**Kynurenine aminotransferase 1 (KYAT1) in Sus scrofa**

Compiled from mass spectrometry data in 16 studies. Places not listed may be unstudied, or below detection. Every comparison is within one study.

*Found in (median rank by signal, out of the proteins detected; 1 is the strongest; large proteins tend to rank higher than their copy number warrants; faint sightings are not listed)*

• heart [rank 450 of 2400 (1 study)]
• liver [rank 1100 of 5600 (1 study)]
• kidney [rank 890 of 3300 (1 study)]
• heart left ventricle [rank 1000 of 3500 (1 study)]
• skeletal muscle [rank 1200 of 3000 (1 study)]
• right ventricle [rank 1500 of 5000 (1 study)]
• left ventricle [rank 1600 of 5000 (1 study)]
• right atrium [rank 1700 of 5200 (1 study)]
• left atrium [rank 1800 of 5200 (1 study)]
• cerebral cortex [rank 1700 of 4600 (1 study)]
• longissimus dorsi muscle [rank 1900 of 5100 (1 study)]
• pancreas [rank 2500 of 6500 (2 studies, 1800 to 3100)]
• caudate nucleus [rank 2400 of 5100 (1 study)]
• duodenum [rank 2200 of 3500 (1 study)]
• pituitary gland [rank 3400 of 6400 (1 study)]
• lung [rank 3100 of 4600 (1 study)]
• anterior pituitary cells [rank 3800 of 6400 (1 study)]
• pancreatic ductal organoids [rank 4700 of 8300 (1 study)]
• lung [rank 4300 of 6100 (1 study)]

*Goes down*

• Duchenne muscular dystrophy model (DMD exon 52 deletion) vs wild type, in skeletal muscle (tibialis cranialis) of 3.5-month-old pigs: 2.8× (n=3)